**Drosophila melanogaster Elmod LD01482p**

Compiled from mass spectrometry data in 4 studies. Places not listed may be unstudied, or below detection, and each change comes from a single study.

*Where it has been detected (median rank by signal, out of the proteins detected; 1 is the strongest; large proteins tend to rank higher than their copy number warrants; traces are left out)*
* larva — #3000 of 5100 (2 studies, 2700 to 3300)
* testis — #3700 of 5700 (1 study)
* prepupa — #4200 of 6900 (1 study)

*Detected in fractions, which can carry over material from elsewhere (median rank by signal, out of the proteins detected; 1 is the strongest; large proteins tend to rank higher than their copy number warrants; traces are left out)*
* S2 cells, lipid droplets — #430 of 4100 (1 study)